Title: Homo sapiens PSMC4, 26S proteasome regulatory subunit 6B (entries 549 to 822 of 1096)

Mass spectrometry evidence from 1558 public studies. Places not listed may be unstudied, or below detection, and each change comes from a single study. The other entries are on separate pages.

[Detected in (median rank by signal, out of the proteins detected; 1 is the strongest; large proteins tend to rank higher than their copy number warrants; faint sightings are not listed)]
* SU-DIPGXIII cells — #570 of 2600 (1 study)
* CD4+CCR6+ T cells — #790 of 5000 (1 study)
* stratum corneum — #670 of 3500 (1 study)
* SUP-T1 cells — #580 of 2700 (2 studies, 500 to 670)
* RPTEC/TERT1 cells — #650 of 3300 (2 studies, 640 to 660)
* granulosa cells — #710 of 4000 (4 studies, 350 to 1300)
* peripheral blood mononuclear cells — #870 of 5900 (5 studies, 760 to 990)
* HT-29 cells — #960 of 7100 (6 studies, 460 to 2200)
* MOLT-16 cells — #660 of 3400 (1 study)
* renal proximal tubular epithelial cells (Homo sapiens with BK polyomavirus) — #980 of 7500 (1 study)
* iPSC-derived microglia — #790 of 4800 (4 studies, 720 to 1000)
* H1688 cells — #530 of 2200 (1 study)
* HPB-ALL cells — #650 of 3200 (1 study)
* HaCaT cells — #650 of 3200 (8 studies, middle half 520 to 730)
* high-grade glioma — #670 of 3500 (2 studies, 540 to 810)
* skeletal muscle organoids — #350 of 920 (1 study)
* cardiac organoids — #830 of 5200 (2 studies, 820 to 840)
* breast tumor — #690 of 3700 (8 studies, middle half 660 to 1100)
* umbilical cord blood — #540 of 2200 (1 study)
* OE33 cells — #780 of 4600 (2 studies, 740 to 820)
* ALL-SIL cells — #660 of 3300 (1 study)
* P12-ICHIKAWA cells — #670 of 3300 (1 study)
* mesangial cells — #960 of 6800 (1 study)
* pancreatic neuroendocrine neoplasm — #970 of 7000 (1 study)
* HL-60 cells — #780 of 4600 (6 studies, 490 to 2600)
* pancreatic cancer cell lines — #690 of 3500 (1 study)
* colon organoids — #670 of 3300 (3 studies, 520 to 680)
* gastric tumor tissue — #450 of 1500 (1 study)
* iPSC-derived macrophages — #780 of 4500 (4 studies, 520 to 1200)
* DKFZ-BT66 cells — #880 of 5700 (1 study)
* conventional CD4+ T cells — #640 of 3000 (1 study)
* monocyte-derived macrophages — #730 of 3900 (10 studies, middle half 650 to 870)
* liver spheroids — #710 of 3700 (2 studies, 590 to 840)
* anterior lens capsule — #870 of 5500 (1 study)
* dermal fibroblasts — #860 of 5300 (10 studies, middle half 640 to 880)
* SEM cells — #1100 of 8100 (1 study)
* adrenal gland — #930 of 6300 (3 studies, 680 to 1500)
* hTERT-BJ-5ta fibroblasts — #570 of 2300 (1 study)
* interventricular septum — #870 of 5400 (1 study)
* bronchial epithelial cells — #720 of 3700 (3 studies, 330 to 880)
* colorectal cancer organoids — #800 of 4600 (4 studies, 380 to 860)
* HSB-2 cells — #680 of 3300 (1 study)
* peripheral blood AML blasts — #880 of 5500 (1 study)
* bone marrow plasma cells — #840 of 4900 (2 studies, 710 to 960)
* iPSC-derived skeletal muscle cells — #410 of 1200 (1 study)
* CD3+ T cells — #660 of 3100 (1 study)
* breast — #780 of 4200 (4 studies, 560 to 1300)
* MOLM-13 cells — #840 of 4800 (4 studies, 520 to 1400)
* CFPAC-1 cells — #560 of 2200 (2 studies, 490 to 640)
* iPSC-derived cardioids — #820 of 4600 (1 study)
* QH cells — #730 of 3500 (1 study)
* tonsil — #860 of 5000 (1 study)
* MUTZ-3 cells — #790 of 4200 (1 study)
* skin-derived mast cells — #780 of 4100 (1 study)
* jejunal enteroids — #1000 of 6700 (1 study)
* Hs 766T cells — #600 of 2400 (2 studies, 490 to 720)
* thyroid gland — #780 of 4000 (3 studies, 670 to 1200)
* cholangiocytes — #1100 of 7500 (1 study)
* Huh-7 Lunet cells — #640 of 2700 (1 study)
* AC16 cells (Homo sapiens with Severe acute respiratory syndrome coronavirus 2) — #820 of 4400 (1 study)
* VL-17A cells — #970 of 6100 (1 study)
* right ventricle myocardium — #640 of 2600 (1 study)
* pancreatic cancer cells — #1000 of 6300 (3 studies, 260 to 1400)
* adipose-derived stem cells — #700 of 3100 (1 study)
* SCC13 cells — #830 of 4400 (1 study)
* patient-derived tumoroids — #1000 of 6600 (1 study)
* peripheral blood leukocytes — #810 of 4100 (1 study)
* right atrial appendage — #790 of 3900 (1 study)
* intrahepatic cholangiocarcinoma cell lines — #660 of 2700 (1 study)
* NCI-H292 cells — #570 of 2000 (1 study)
* HGEK-16 gingival keratinocytes (Homo sapiens with Aggregatibacter aphrophilus) — #740 of 3300 (1 study)
* patient-derived glioblastoma cells — #820 of 4100 (1 study)
* HLE-B3 cells — #870 of 4600 (1 study)
* head and neck squamous cell carcinoma tumor — #1200 of 9200 (1 study)
* UMRC-2 cells — #630 of 2400 (1 study)
* AML cells — #990 of 5800 (4 studies, 730 to 1800)
* colon mucosa — #790 of 3700 (4 studies, 560 to 1100)
* pancreatic tumor — #930 of 5100 (4 studies, 770 to 980)
* cultured breast cell line — #1100 of 6900 (1 study)
* hepatic stellate cells — #1000 of 6400 (1 study)
* RCC4 cells — #1000 of 6300 (1 study)
* intervertebral disc (Homo sapiens with Mycobacterium tuberculosis) — #490 of 1400 (1 study)
* glioblastoma tumor — #740 of 3100 (1 study)
* OMM2.5 cells — #760 of 3400 (1 study)
* synovial fibroblasts — #840 of 4100 (2 studies, 550 to 1100)
* PL45 cells — #650 of 2500 (1 study)
* HGEK-16 gingival keratinocytes (Homo sapiens with Aggregatibacter actinomycetemcomitans) — #760 of 3300 (1 study)
* glomeruli — #820 of 3800 (2 studies, 780 to 850)
* lung — #770 of 3400 (9 studies, middle half 650 to 1000)
* prefrontal cortex — #1200 of 8500 (1 study)
* regulatory T cells — #740 of 3100 (1 study)
* BE(2)-C cells — #980 of 5400 (2 studies, 790 to 1200)
* HFF cells infected with parasites (Toxoplasma gondii with Homo sapiens) — #850 of 4000 (1 study)
* bone marrow — #830 of 3800 (2 studies, 700 to 950)
* endometrial organoids — #440 of 1100 (1 study)
* esophagus — #780 of 3400 (5 studies, 600 to 990)
* premotor cortex — #820 of 3700 (1 study)
* HSC-6 cells — #760 of 3200 (1 study)
* pancreas — #910 of 4500 (5 studies, 380 to 980)
* epidermis — #580 of 1900 (3 studies, 420 to 900)
* hCMEC/D3 cells — #1000 of 5500 (2 studies, 780 to 1200)
* prostate tumor xenograft — #520 of 1500 (1 study)
* subcutaneous adipose tissue — #750 of 3100 (4 studies, 640 to 990)
* bile duct — #920 of 4600 (1 study)
* colon — #900 of 4400 (7 studies, 290 to 1600)
* glioma stem cells — #1200 of 7000 (3 studies, 290 to 1400)
* HGEK-16 gingival keratinocytes — #760 of 3100 (1 study)
* platelets — #790 of 3300 (6 studies, 620 to 1100)
* dermal microvascular endothelial cells — #1100 of 6700 (2 studies, 880 to 1400)
* embryoid bodies — #1200 of 7200 (1 study)
* AGS cells — #1000 of 5300 (3 studies, 490 to 1000)
* chronic lymphocytic leukemia cells — #860 of 3800 (3 studies, 420 to 1200)
* intestinal organoids — #480 of 1200 (2 studies, 460 to 500)
* myocardium — #740 of 2800 (1 study)
* Hs68 cells — #480 of 1200 (1 study)
* left ventricle — #990 of 5000 (5 studies, 480 to 1600)
* neuroepithelial stem cells — #800 of 3200 (1 study)
* primary hepatocytes — #980 of 4900 (3 studies, 820 to 1100)
* MDA-MB-435 cells — #630 of 2000 (1 study)
* low-density neutrophils — #800 of 3200 (1 study)
* HEK293T cells (Homo sapiens with Human immunodeficiency virus 1) — #420 of 890 (1 study)
* HPDE cells — #710 of 2500 (1 study)
* CD8+ T cells — #680 of 2400 (4 studies, 570 to 1000)
* C-33 A cells — #520 of 1400 (1 study)
* synovial membrane — #1200 of 7000 (1 study)
* HCC1937 cells — #910 of 4100 (1 study)
* gingiva — #540 of 1400 (1 study)
* endometrial stromal cells — #510 of 1300 (1 study)
* liver metastasis — #1200 of 7000 (1 study)
* NCM460 cells — #520 of 1300 (1 study)
* monocyte-derived mature dendritic cells — #890 of 3900 (1 study)
* KGN cells — #920 of 4100 (3 studies, 730 to 1200)
* glomerulus — #620 of 1900 (3 studies, 500 to 1000)
* iPSC-derived cardiomyocyte differentiation culture — #950 of 4400 (1 study)
* chorionic villi — #560 of 1500 (1 study)
* pancreatic islets — #990 of 4700 (3 studies, 830 to 1200)
* BJ fibroblasts — #720 of 2500 (1 study)
* HGEK-16 gingival keratinocytes (Homo sapiens with Aggregatibacter aphrophilus with Aggregatibacter actinomycetemcomitans) — #840 of 3300 (1 study)
* MDA-MB-231-LM2 cells — #1100 of 5600 (1 study)
* oral squamous cell carcinoma — #990 of 4600 (1 study)
* craniopharyngioma — #890 of 3600 (1 study)
* liver — #1000 of 4700 (21 studies, middle half 890 to 1300)
* HCT-15 cells — #1100 of 5900 (2 studies, 750 to 1500)
* colorectal tumor — #940 of 4000 (5 studies, 500 to 1300)
* podocytes — #770 of 2700 (2 studies, 690 to 840)
* pancreatic tumor epithelium — #840 of 3200 (1 study)
* macrophages — #900 of 3600 (2 studies, 580 to 1200)
* CD8+ CAR-T cells — #1200 of 6400 (1 study)
* colorectal adenoma — #1100 of 5200 (2 studies, 770 to 1400)
* neural retina — #430 of 810 (1 study)
* intestinal organoid monolayers (Homo sapiens with microbial community) — #1200 of 6300 (1 study)
* mature monocyte-derived dendritic cells (Homo sapiens with human herpesvirus 1) — #930 of 3800 (1 study)
* pancreatic stroma — #1100 of 5300 (1 study)
* SCC-25 cells — #870 of 3300 (1 study)
* RT-112 cells — #770 of 2600 (2 studies, 520 to 1000)
* T-ALL cells — #1100 of 4800 (2 studies, 1000 to 1100)
* K029A cells — #1200 of 6600 (1 study)
* blood neutrophils — #960 of 3900 (8 studies, middle half 860 to 1100)
* gastric tumor tissue immune cells — #620 of 1600 (1 study)
* monocyte-derived mature dendritic cells (Homo sapiens with Human alphaherpesvirus 1) — #970 of 3900 (1 study)
* RMG-1 cells — #790 of 2500 (1 study)
* differentiated neurons — #890 of 3200 (1 study)
* epithelial cells — #840 of 2900 (1 study)
* BPH1 cells — #630 of 1600 (1 study)
* retina — #1000 of 4100 (2 studies, 870 to 1200)
* hepatocyte spheroids — #900 of 3200 (3 studies, 830 to 1300)
* LM2 cells — #1400 of 7400 (1 study)
* naive B cells — #910 of 3300 (2 studies, 620 to 1200)
* adipocytes — #970 of 3700 (2 studies, 400 to 1500)
* monocyte-derived dendritic cells — #740 of 2100 (1 study)
* H1975 cells — #880 of 3000 (1 study)
* myotubes — #810 of 2500 (3 studies, 450 to 1100)
* H1944 cells — #830 of 2700 (1 study)
* RH36 cells — #1100 of 4300 (1 study)
* endometrium — #1000 of 4000 (1 study)
* CD4+ CAR-T cells — #1200 of 5100 (1 study)
* mature monocyte-derived dendritic cells — #1000 of 3800 (1 study)
* CuFi-5 cells — #1000 of 3700 (1 study)
* SiHa cells — #620 of 1400 (1 study)
* lens — #520 of 980 (1 study)
* rectal cancer — #1000 of 4000 (1 study)
* skin mast cells — #900 of 2900 (1 study)
* seminal plasma — #470 of 780 (1 study)
* brain — #1200 of 4700 (5 studies, 730 to 1600)
* testicular peritubular cells — #850 of 2600 (2 studies, 730 to 980)
* tumor — #1300 of 6200 (1 study)
* Purkinje cells — #990 of 3400 (1 study)
* hepatocytes — #1000 of 3500 (7 studies, 790 to 1400)
* skeletal muscle fibers — #790 of 2200 (7 studies, 380 to 1000)
* kidney organoids — #1100 of 3800 (2 studies, 950 to 1200)
* cardiac microtissue — #990 of 3300 (1 study)
* upper respiratory tract swabs (Homo sapiens with Severe acute respiratory syndrome coronavirus 2) — #600 of 1200 (1 study)
* monocyte-derived mature dendritic cells (Homo sapiens with Human alphaherpesvirus 2) — #1100 of 3900 (1 study)
* OSU-CLL cells — #500 of 840 (1 study)
* urinary bladder — #960 of 3100 (2 studies, 830 to 1100)
* NCH82 cells — #890 of 2600 (1 study)
* mature scar — #660 of 1400 (1 study)
* circulating osteoprogenitor cells — #930 of 2900 (1 study)
* adipose tissue mast cells — #960 of 3000 (1 study)
* nasal epithelium ALI culture — #1200 of 4300 (1 study)
* olfactory mucosa — #1000 of 3300 (1 study)
* left atrial appendage — #830 of 2200 (1 study)
* nasal epithelium ALI culture (Homo sapiens with Severe acute respiratory syndrome coronavirus 2) — #1200 of 4300 (1 study)
* Burkitt lymphoma tumor — #1200 of 4900 (1 study)
* MDA-MB-415 cells — #1100 of 4000 (1 study)
* jejunal mucosa — #1400 of 6400 (1 study)
* blood platelets — #1000 of 3200 (3 studies, 980 to 1400)
* KM12L4a cells — #1400 of 5600 (1 study)
* kidney cortex — #1200 of 4600 (2 studies, 1200 to 1300)
* 3D intestinal model — #600 of 1100 (1 study)
* ileum — #1100 of 3500 (1 study)
* SUIT-2.028 cells — #770 of 1700 (1 study)
* SK-BR-3 cells — #1400 of 5600 (3 studies, 1000 to 1400)
* mature monocyte-derived dendritic cells (Homo sapiens with human herpesvirus 2) — #1100 of 3800 (1 study)
* exocrine pancreas parenchyma — #920 of 2500 (1 study)
* dentate gyrus — #1300 of 4900 (1 study)
* lung alveoli — #770 of 1700 (1 study)
* iPSC-derived neural stem cells (Homo sapiens with Dengue virus) — #720 of 1500 (1 study)
* iPSC-derived dopaminergic neurons — #1700 of 8800 (1 study)
* pancreatic ductal adenocarcinoma cells — #710 of 1400 (1 study)
* heart left ventricle — #1000 of 3100 (5 studies, 460 to 1200)
* PC-3 and PC-3M cells — #970 of 2600 (1 study)
* adrenal medulla — #930 of 2400 (1 study)
* ovary — #1100 of 3600 (2 studies, 890 to 1400)
* jejunal enterocytes — #1500 of 6200 (1 study)
* glioblastoma stem cells — #1000 of 2900 (2 studies, 950 to 1100)
* meningioma — #630 of 1100 (3 studies, 220 to 780)
* neutrophils — #1000 of 2900 (5 studies, 700 to 1400)
* uterine fluid — #950 of 2400 (1 study)
* CA1 region of hippocampus — #1400 of 5300 (1 study)
* ascending colon — #930 of 2300 (1 study)
* pleura — #1500 of 5500 (1 study)
* cerebral cortex — #1500 of 5500 (5 studies, 1300 to 2100)
* temporal cortex — #1400 of 4800 (2 studies, 1200 to 1500)
* visceral adipose tissue — #960 of 2400 (2 studies, 780 to 1100)
* HepaRG cells — #930 of 2200 (3 studies, 740 to 1100)
* colon submucosa/wall — #1100 of 3000 (1 study)
* kidney — #1100 of 3100 (8 studies, middle half 920 to 1200)
* dorsolateral prefrontal cortex — #1100 of 2800 (1 study)
* tumor interstitial fluid — #740 of 1400 (2 studies, 360 to 1100)
* entorhinal cortex — #1400 of 4800 (1 study)
* esophageal epithelium — #1000 of 2500 (1 study)
* LN-18 cells — #960 of 2300 (1 study)
* hippocampus — #1300 of 4200 (3 studies, 870 to 1600)
* lymph node — #910 of 2000 (1 study)
* lymph node perfusate — #780 of 1500 (1 study)
* brainstem — #1300 of 4000 (1 study)
* olfactory bulb — #1100 of 3000 (2 studies, 850 to 1400)
* iPSC-derived neural stem cells — #790 of 1500 (1 study)
* heart — #1100 of 2800 (5 studies, 840 to 1500)
* frontal lobe — #1100 of 3000 (1 study)
* white matter — #1200 of 3600 (3 studies, 1100 to 1600)
* IMR-32 cells — #1200 of 3200 (1 study)
* liver microtissues — #750 of 1300 (1 study)
* iPSC-derived neural stem cells (Homo sapiens with Zika virus) — #810 of 1500 (1 study)
* amnion — #970 of 2100 (1 study)
* air-liquid interface bronchial epithelial cultures (Homo sapiens with Rhinovirus C) — #920 of 1900 (1 study)
* left ventricle myocardium — #1100 of 2700 (2 studies, 650 to 1600)
* intermediate monocytes — #1400 of 4100 (1 study)
* urine — #1000 of 2300 (1 study)
* amniotic fluid cells — #1100 of 2700 (1 study)
* skeletal muscle — #1000 of 2300 (14 studies, middle half 850 to 1100)
* triple-negative breast cancer cells — #1000 of 2300 (1 study)
* carotid atherosclerotic plaque — #1200 of 3000 (2 studies, 840 to 1500)
* muscle-tendon tissue — #1200 of 3000 (1 study)
* tear fluid — #1200 of 3000 (5 studies, 530 to 1400)
* low-grade serous ovarian cancer cells — #1300 of 3400 (1 study)
* OV231 cells — #1900 of 7200 (1 study)
* melanoma tumor — #1200 of 2700 (1 study)
* CHP-212 cells — #970 of 1900 (1 study)
* lung adenocarcinoma cells — #1900 of 7100 (2 studies, 730 to 3000)
* ABC-1 cells — #1300 of 3300 (1 study)
* gastric tumor stroma — #880 of 1500 (1 study)
* exocrine pancreas — #1700 of 5800 (2 studies, 1400 to 2100)